LPD1, Dihydrolipoyl dehydrogenase in Candida albicans [Q59RQ6]

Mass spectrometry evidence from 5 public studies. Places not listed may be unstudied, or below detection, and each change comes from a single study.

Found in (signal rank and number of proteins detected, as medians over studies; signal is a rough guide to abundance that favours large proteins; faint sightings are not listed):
cultured cells [rank 140 of 3600 (3 studies, 25 to 180)]
bone marrow-derived macrophages (Mus musculus with Candida albicans) [rank 500 of 9300 (1 study)]

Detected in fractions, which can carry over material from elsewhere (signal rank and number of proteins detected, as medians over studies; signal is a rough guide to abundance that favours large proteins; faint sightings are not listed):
cultured cells, mitochondria [rank 11 of 2000 (1 study)]